## CCDC187 (Coiled-coil domain-containing protein 187) in Homo sapiens [A0A096LP49]

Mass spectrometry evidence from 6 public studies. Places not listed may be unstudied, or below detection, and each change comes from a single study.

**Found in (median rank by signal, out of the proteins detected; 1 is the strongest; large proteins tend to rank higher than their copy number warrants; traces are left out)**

- melanoma; no. 860 of 7300 (1 study)
- nasal epithelium ALI culture; no. 1800 of 4300 (1 study)
- nasal epithelium ALI culture (Homo sapiens with Severe acute respiratory syndrome coronavirus 2); no. 1800 of 4300 (1 study)
- RC-K8 cells; no. 3500 of 7800 (1 study)
- sperm; no. 4100 of 6800 (2 studies, 3400 to 4700)

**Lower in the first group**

- STIL vs FOXJ1-negative epithelium — laser-microdissected epithelial cells from human fallopian tube lesions and high-grade serous carcinoma — 4.5× (n=8)

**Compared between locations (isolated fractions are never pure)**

- FOXJ1-positive vs FOXJ1-negative epithelium — laser-microdissected epithelial cells from human fallopian tube lesions and high-grade serous carcinoma — 3.8× higher (n=25)